Fermitin 2 (APZ42_029150), Daphnia magna

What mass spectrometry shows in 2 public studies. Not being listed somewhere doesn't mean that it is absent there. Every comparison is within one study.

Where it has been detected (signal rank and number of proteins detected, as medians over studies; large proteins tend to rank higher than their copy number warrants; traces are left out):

- whole body  rank 1200 of 4400 (1 study)
- whole organism  rank 1000 of 2300 (1 study)
- gut  rank 2000 of 5000 (1 study)